# Klebsiella pneumoniae Glutamine ABC transporter periplasmic-binding protein (glnH) [A6T6Q5]

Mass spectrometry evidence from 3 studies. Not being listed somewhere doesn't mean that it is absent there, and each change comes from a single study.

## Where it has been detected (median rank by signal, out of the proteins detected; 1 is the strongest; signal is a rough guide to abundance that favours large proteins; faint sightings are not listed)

cultured cells	rank 250 of 1700 (3 studies, 240 to 350)

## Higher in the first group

resistant vs sensitive strain, both grown with 5.8 µmol/L PaDBS1R1 [PaDBS1R1-resistant Klebsiella pneumoniae grown in LB medium vs PaDBS1R1-sensitive Klebsiella pneumoniae grown in LB medium]: 4.9× (n=3)

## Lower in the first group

PaDBS1R1 (5.8 µmol/L) vs untreated, in sensitive strain [PaDBS1R1-sensitive Klebsiella pneumoniae grown in LB medium]: 3.9× (n=3)